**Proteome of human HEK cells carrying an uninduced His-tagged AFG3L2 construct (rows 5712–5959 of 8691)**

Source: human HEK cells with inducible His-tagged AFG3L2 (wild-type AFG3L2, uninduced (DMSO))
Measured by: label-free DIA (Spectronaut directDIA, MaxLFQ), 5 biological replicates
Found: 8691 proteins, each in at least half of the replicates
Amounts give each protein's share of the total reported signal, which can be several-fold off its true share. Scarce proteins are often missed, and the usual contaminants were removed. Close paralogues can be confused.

rank	gene	protein	abundance (ppm)	seen in
5712	CPEB2	Cytoplasmic polyadenylation element-binding protein 2	5.2	5/5
5713	COMMD5	COMM domain-containing protein 5	5.2	5/5
5714	SNX11	Sorting nexin-11	5.2	5/5
5715	GUK1	Guanylate kinase	5.2	5/5
5716	LAMTOR2	Ragulator complex protein LAMTOR2	5.2	5/5
5717	SULF2	Extracellular sulfatase Sulf-2	5.2	5/5
5718	RGS7	Regulator of G-protein signaling 7	5.2	5/5
5719	SMYD2	N-lysine methyltransferase SMYD2	5.2	5/5
5720	KANSL1	KAT8 regulatory NSL complex subunit 1	5.2	5/5
5721	ZNF30	Zinc finger protein 30	5.2	5/5
5722	GNPTAB	N-acetylglucosamine-1-phosphotransferase subunits alpha/beta	5.2	5/5
5723	CRTC1	CREB-regulated transcription coactivator 1	5.1	5/5
5724	IMPACT	Protein IMPACT	5.1	5/5
5725	NPAT	Protein NPAT	5.1	5/5
5726	NDUFS6	NADH dehydrogenase [ubiquinone] iron-sulfur protein 6, mitochondrial	5.1	5/5
5727	PPFIA3	Liprin-alpha-3	5.1	5/5
5728	MUTYH	Adenine DNA glycosylase	5.1	5/5
5729	ORAI1	Calcium release-activated calcium channel protein 1	5.1	5/5
5730	CASP9	Caspase-9	5.1	5/5
5731	PARP4	Protein mono-ADP-ribosyltransferase PARP4	5.1	5/5
5732	RWDD2A	RWD domain-containing protein 2A	5.1	5/5
5733	RAB40B	Ras-related protein Rab-40B	5.1	5/5
5734	IP6K1	Inositol hexakisphosphate kinase 1	5.1	5/5
5735	THBS1	Thrombospondin-1	5.1	5/5
5736	GALNS	N-acetylgalactosamine-6-sulfatase	5.1	5/5
5737	AURKAIP1	Small ribosomal subunit protein mS38	5.1	5/5
5738	SOCS6	Suppressor of cytokine signaling 6	5.1	5/5
5739	TTLL4	Tubulin monoglutamylase TTLL4	5.1	5/5
5740	PPP3R1	Calcineurin subunit B type 1	5.1	5/5
5741	FBRSL1	Fibrosin-1-like protein	5.1	5/5
5742	USF2	Upstream stimulatory factor 2	5.1	5/5
5743	MED11	Mediator of RNA polymerase II transcription subunit 11	5.1	5/5
5744	TYW3	tRNA wybutosine-synthesizing protein 3 homolog	5.1	5/5
5745	ZNF462	Zinc finger protein 462	5.1	5/5
5746	PHLDB1	Pleckstrin homology-like domain family B member 1	5.1	5/5
5747	INPP4A	Inositol polyphosphate-4-phosphatase type I A	5.1	5/5
5748	CCDC102A	Coiled-coil domain-containing protein 102A	5.1	5/5
5749	GPC6	Glypican-6	5.1	5/5
5750	RUNDC1	RUN domain-containing protein 1	5.1	5/5
5751	PARD6G	Partitioning defective 6 homolog gamma	5.1	5/5
5752	GALNT14	Polypeptide N-acetylgalactosaminyltransferase 14	5.1	5/5
5753	TMCC3	Transmembrane and coiled-coil domain protein 3	5.1	5/5
5754	SESTD1	SEC14 domain and spectrin repeat-containing protein 1	5.1	5/5
5755	TGFBR1	TGF-beta receptor type-1	5.1	5/5
5756	IFT172	Intraflagellar transport protein 172 homolog	5.1	5/5
5757	ZNF451	E3 SUMO-protein ligase ZNF451	5.1	5/5
5758	TCF12	Transcription factor 12	5	5/5
5759	ADCY9	Adenylate cyclase type 9	5	5/5
5760	ITGA7	Integrin alpha-7	5	5/5
5761	GABRB3	Gamma-aminobutyric acid receptor subunit beta-3	5	5/5
5762	DAB2	Disabled homolog 2	5	5/5
5763	LCOR	Ligand-dependent corepressor	5	5/5
5764	FER	Tyrosine-protein kinase Fer	5	5/5
5765	R3HDM2	R3H domain-containing protein 2	5	5/5
5766	ABHD17A	Alpha/beta hydrolase domain-containing protein 17A	5	5/5
5767	ZFHX2	Zinc finger homeobox protein 2	5	5/5
5768	TRIM36	E3 ubiquitin-protein ligase TRIM36	5	5/5
5769	FIZ1	Flt3-interacting zinc finger protein 1	5	5/5
5770	PCDH9	Protocadherin-9	5	5/5
5771	BACE2	Beta-secretase 2	5	5/5
5772	ZNF646	Zinc finger protein 646	5	5/5
5773	TGFBRAP1	Transforming growth factor-beta receptor-associated protein 1	5	5/5
5774	SEMA6A	Semaphorin-6A	5	5/5
5775	GUSB	Beta-glucuronidase	5	5/5
5776	TPRN	Taperin	5	5/5
5777	C5orf24	UPF0461 protein C5orf24	5	5/5
5778	MFGE8	Lactadherin	5	5/5
5779	FERMT1	Fermitin family homolog 1	5	5/5
5780	PDE1B	Dual specificity calcium/calmodulin-dependent 3',5'-cyclic nucleotide phosphodiesterase 1B	5	5/5
5781	TMEM164	Transmembrane protein 164	5	5/5
5782	PRKCQ	Protein kinase C theta type	5	5/5
5783	DPH5	Diphthine methyl ester synthase	5	5/5
5784	WNK2	Serine/threonine-protein kinase WNK2	5	5/5
5785	PTPN6	Tyrosine-protein phosphatase non-receptor type 6	5	5/5
5786	HMGN1	Non-histone chromosomal protein HMG-14	5	5/5
5787	REV3L	DNA polymerase zeta catalytic subunit	5	5/5
5788	PINX1	PIN2/TERF1-interacting telomerase inhibitor 1	5	5/5
5789	HYCC2	Hyccin 2	5	5/5
5790	LRFN3	Leucine-rich repeat and fibronectin type-III domain-containing protein 3	5	5/5
5791	TRIM4	E3 ubiquitin-protein ligase TRIM4	5	5/5
5792	RXRB	Retinoic acid receptor RXR-beta	5	5/5
5793	TBC1D12	TBC1 domain family member 12	5	5/5
5794	UQCRC1	Cytochrome b-c1 complex subunit 1, mitochondrial	5	5/5
5795	MEX3A	RNA-binding protein MEX3A	5	5/5
5796	AP5B1	AP-5 complex subunit beta-1	5	5/5
5797	SH3PXD2A	SH3 and PX domain-containing protein 2A	4.9	5/5
5798	PRDM15	PR domain zinc finger protein 15	4.9	5/5
5799	FHIP1A	FHF complex subunit HOOK-interacting protein 1A	4.9	5/5
5800	RBM20	RNA-binding protein 20	4.9	5/5
5801	ANKRD50	Ankyrin repeat domain-containing protein 50	4.9	5/5
5802	TRIM14	Tripartite motif-containing protein 14	4.9	5/5
5803	DOP1A	Protein DOP1A	4.9	5/5
5804	FBXL8	F-box/LRR-repeat protein 8	4.9	5/5
5805	MCM9	DNA helicase MCM9	4.9	5/5
5806	TNFRSF10D	Tumor necrosis factor receptor superfamily member 10D	4.9	5/5
5807	HAUS1	HAUS augmin-like complex subunit 1	4.9	5/5
5808	SREBF2	Sterol regulatory element-binding protein 2	4.9	5/5
5809	MUS81	Structure-specific endonuclease subunit MUS81	4.9	5/5
5810	ARHGEF5	Rho guanine nucleotide exchange factor 5	4.9	5/5
5811	MTMR4	Phosphatidylinositol-3,5-bisphosphate 3-phosphatase MTMR4	4.9	5/5
5812	UTP23	rRNA-processing protein UTP23 homolog	4.9	5/5
5813	TBC1D10A	TBC1 domain family member 10A	4.9	5/5
5814	RAB38	Ras-related protein Rab-38	4.9	5/5
5815	UQCC6	Ubiquinol-cytochrome c reductase complex assembly factor 6	4.9	5/5
5816	HECA	Headcase protein homolog	4.9	5/5
5817	MED30	Mediator of RNA polymerase II transcription subunit 30	4.9	5/5
5818	ARL10	ADP-ribosylation factor-like protein 10	4.9	5/5
5819	DENND5B	DENN domain-containing protein 5B	4.9	5/5
5820	HCFC2	Host cell factor 2	4.9	5/5
5821	PATJ	InaD-like protein	4.9	5/5
5822	IRF2BP2	Interferon regulatory factor 2-binding protein 2	4.9	5/5
5823	KLHL14	Kelch-like protein 14	4.9	5/5
5824	KLHL18	Kelch-like protein 18	4.9	5/5
5825	ODR4	Protein odr-4 homolog	4.9	5/5
5826	ZNF593	Zinc finger protein 593	4.9	5/5
5827	ADAM9	Disintegrin and metalloproteinase domain-containing protein 9	4.9	5/5
5828	PPCDC	Phosphopantothenoylcysteine decarboxylase	4.9	5/5
5829	RAB3D	Ras-related protein Rab-3D	4.9	5/5
5830	ZNF267	Zinc finger protein 267	4.9	5/5
5831	MAN1A2	Mannosyl-oligosaccharide 1,2-alpha-mannosidase IB	4.9	5/5
5832	SIMC1	SUMO-interacting motif-containing protein 1	4.9	5/5
5833	CNOT4	CCR4-NOT transcription complex subunit 4	4.9	5/5
5834	GPRC5C	G-protein coupled receptor family C group 5 member C	4.9	5/5
5835	FBXO31	F-box only protein 31	4.9	5/5
5836	SEL1L	Protein sel-1 homolog 1	4.9	5/5
5837	DNMT3B	DNA (cytosine-5)-methyltransferase 3B	4.9	5/5
5838	ZBTB1	Zinc finger and BTB domain-containing protein 1	4.9	5/5
5839	DPF1	Zinc finger protein neuro-d4	4.9	5/5
5840	CDC25B	M-phase inducer phosphatase 2	4.9	5/5
5841	KIRREL1	Kin of IRRE-like protein 1	4.8	5/5
5842	PIP4K2B	Phosphatidylinositol 5-phosphate 4-kinase type-2 beta	4.8	5/5
5843	COMT	Catechol O-methyltransferase	4.8	5/5
5844	TGIF1	Homeobox protein TGIF1	4.8	5/5
5845	ADARB1	Double-stranded RNA-specific editase 1	4.8	5/5
5846	MAN2C1	Alpha-mannosidase 2C1	4.8	5/5
5847	SNX13	Sorting nexin-13	4.8	5/5
5848	KIAA0753	Protein moonraker	4.8	5/5
5849	CNOT6L	CCR4-NOT transcription complex subunit 6-like	4.8	5/5
5850	PKD2	Polycystin-2	4.8	5/5
5851	UBL3	Ubiquitin-like protein 3	4.8	5/5
5852	DCPS	m7GpppX diphosphatase	4.8	5/5
5853	ZNF420	Zinc finger protein 420	4.8	5/5
5854	ZNF45	Zinc finger protein 45	4.8	5/5
5855	TRNAU1AP	tRNA selenocysteine 1-associated protein 1	4.8	5/5
5856	NPHP4	Nephrocystin-4	4.8	5/5
5857	TBC1D7	TBC1 domain family member 7	4.8	4/5
5858	CSPP1	Centrosome and spindle pole-associated protein 1	4.8	5/5
5859	GRAMD1C	Protein Aster-C	4.8	5/5
5860	LSM4	U6 snRNA-associated Sm-like protein LSm4	4.8	5/5
5861	NELL2	Protein kinase C-binding protein NELL2	4.8	5/5
5862	AMPH	Amphiphysin	4.8	5/5
5863	BCL2L11	Bcl-2-like protein 11	4.8	5/5
5864	IL18	Interleukin-18	4.8	5/5
5865	ZNF362	Zinc finger protein 362	4.8	5/5
5866	KLHL36	Kelch-like protein 36	4.8	5/5
5867	PLA2G4A	Cytosolic phospholipase A2	4.8	5/5
5868	RNASEL	2-5A-dependent ribonuclease	4.8	5/5
5869	NDUFB11	NADH dehydrogenase [ubiquinone] 1 beta subcomplex subunit 11, mitochondrial	4.8	5/5
5870	GNPAT	Dihydroxyacetone phosphate acyltransferase	4.8	5/5
5871	C1GALT1C1	C1GALT1-specific chaperone 1	4.8	5/5
5872	DENND6A	Protein DENND6A	4.8	5/5
5873	JPH1	Junctophilin-1	4.8	5/5
5874	HAUS2	HAUS augmin-like complex subunit 2	4.8	5/5
5875	FRMD6	FERM domain-containing protein 6	4.7	5/5
5876	MAP3K1	Mitogen-activated protein kinase kinase kinase 1	4.7	5/5
5877	ZC3H12C	Probable ribonuclease ZC3H12C	4.7	5/5
5878	GGT7	Glutathione hydrolase 7	4.7	5/5
5879	RBCK1	RanBP-type and C3HC4-type zinc finger-containing protein 1	4.7	5/5
5880	POLK	DNA polymerase kappa	4.7	5/5
5881	AMOTL1	Angiomotin-like protein 1	4.7	5/5
5882	NLGN2	Neuroligin-2	4.7	5/5
5883	ZNF888	Zinc finger protein 888	4.7	5/5
5884	TRIM3	Tripartite motif-containing protein 3	4.7	5/5
5885	FEM1A	Protein fem-1 homolog A	4.7	5/5
5886	SECISBP2L	Selenocysteine insertion sequence-binding protein 2-like	4.7	5/5
5887	SIPA1L1	Signal-induced proliferation-associated 1-like protein 1	4.7	5/5
5888	RALGPS2	Ras-specific guanine nucleotide-releasing factor RalGPS2	4.7	5/5
5889	SIRT3	NAD-dependent protein deacetylase sirtuin-3, mitochondrial	4.7	5/5
5890	LINGO1	Leucine-rich repeat and immunoglobulin-like domain-containing nogo receptor-interacting protein 1	4.7	5/5
5891	SYNGR3	Synaptogyrin-3	4.7	5/5
5892	DMWD	Dystrophia myotonica WD repeat-containing protein	4.7	5/5
5893	MEIS2	Homeobox protein Meis2	4.7	5/5
5894	SENP2	Sentrin-specific protease 2	4.7	5/5
5895	PTPRJ	Receptor-type tyrosine-protein phosphatase eta	4.7	5/5
5896	PRKD1	Serine/threonine-protein kinase D1	4.7	5/5
5897	RAB36	Ras-related protein Rab-36	4.7	5/5
5898	PIK3R3	Phosphatidylinositol 3-kinase regulatory subunit gamma	4.7	5/5
5899	NBPF10	NBPF family member NBPF10	4.7	5/5
5900	SYT11	Synaptotagmin-11	4.7	5/5
5901	LXN	Latexin	4.7	5/5
5902	PPP1R13L	RelA-associated inhibitor	4.7	5/5
5903	SBF2	Myotubularin-related protein 13	4.7	5/5
5904	GGNBP2	Gametogenetin-binding protein 2	4.7	5/5
5905	TBL1X	F-box-like/WD repeat-containing protein TBL1X	4.7	5/5
5906	BCL9	B-cell CLL/lymphoma 9 protein	4.7	5/5
5907	NDOR1	NADPH-dependent diflavin oxidoreductase 1	4.7	5/5
5908	ZNF483	Zinc finger protein 483	4.7	5/5
5909	DZIP1	Cilium assembly protein DZIP1	4.7	5/5
5910	ODC1	Ornithine decarboxylase	4.6	5/5
5911	SIKE1	Suppressor of IKBKE 1	4.6	5/5
5912	C2orf69	Mitochondrial protein C2orf69	4.6	5/5
5913	GLRX5	Glutaredoxin-related protein 5, mitochondrial	4.6	5/5
5914	KIF18A	Kinesin-like protein KIF18A	4.6	5/5
5915	OPHN1	Oligophrenin-1	4.6	5/5
5916	ZNF850	Zinc finger protein 850	4.6	5/5
5917	HOXB7	Homeobox protein Hox-B7	4.6	5/5
5918	EPHX4	Epoxide hydrolase 4	4.6	5/5
5919	SNRNP35	U11/U12 small nuclear ribonucleoprotein 35 kDa protein	4.6	5/5
5920	DCAF4	DDB1- and CUL4-associated factor 4	4.6	5/5
5921	CEP44	Centrosomal protein of 44 kDa	4.6	5/5
5922	SERAC1	Protein SERAC1	4.6	5/5
5923	ZFP1	Zinc finger protein 1 homolog	4.6	5/5
5924	ZBTB12	Zinc finger and BTB domain-containing protein 12	4.6	5/5
5925	DCUN1D4	DCN1-like protein 4	4.6	5/5
5926	RFX7	DNA-binding protein RFX7	4.6	5/5
5927	COBL	Protein cordon-bleu	4.6	5/5
5928	APBB2	Amyloid beta precursor protein binding family B member 2	4.6	5/5
5929	TGFBR3	Transforming growth factor beta receptor type 3	4.6	5/5
5930	PAM16	Mitochondrial import inner membrane translocase subunit TIM16	4.6	5/5
5931	PLEKHO2	Pleckstrin homology domain-containing family O member 2	4.6	5/5
5932	COL2A1	Collagen alpha-1(II) chain	4.6	5/5
5933	SASH1	SAM and SH3 domain-containing protein 1	4.6	5/5
5934	ITM2B	Integral membrane protein 2B	4.6	5/5
5935	GID4	Glucose-induced degradation protein 4 homolog	4.6	5/5
5936	NTAN1	Protein N-terminal asparagine amidohydrolase	4.6	5/5
5937	APBA2	Amyloid-beta A4 precursor protein-binding family A member 2	4.6	5/5
5938	ZDHHC7	Palmitoyltransferase ZDHHC7	4.6	5/5
5939	USP37	Ubiquitin carboxyl-terminal hydrolase 37	4.6	5/5
5940	UNC5B	Netrin receptor UNC5B	4.6	5/5
5941	AGBL5	Cytosolic carboxypeptidase-like protein 5	4.6	5/5
5942	RWDD3	RWD domain-containing protein 3	4.6	5/5
5943	NLRX1	NLR family member X1	4.6	5/5
5944	ARHGEF26	Rho guanine nucleotide exchange factor 26	4.6	5/5
5945	KANSL2	KAT8 regulatory NSL complex subunit 2	4.6	5/5
5946	ZDHHC5	Palmitoyltransferase ZDHHC5	4.6	5/5
5947	SGO2	Shugoshin 2	4.6	5/5
5948	COTL1	Coactosin-like protein	4.6	5/5
5949	HEXD	Hexosaminidase D	4.6	5/5
5950	PNKD	Probable thioesterase PNKD	4.6	5/5
5951	NUS1	Dehydrodolichyl diphosphate synthase complex subunit NUS1	4.6	5/5
5952	SLC49A4	Solute carrier family 49 member 4	4.5	5/5
5953	PEX10	Peroxisome biogenesis factor 10	4.5	5/5
5954	SKI	Ski oncogene	4.5	5/5
5955	BRMS1L	Breast cancer metastasis-suppressor 1-like protein	4.5	5/5
5956	WWOX	WW domain-containing oxidoreductase	4.5	5/5
5957	MYSM1	Deubiquitinase MYSM1	4.5	5/5
5958	SH3D19	SH3 domain-containing protein 19	4.5	5/5
5959	FBXO11	F-box only protein 11	4.5	5/5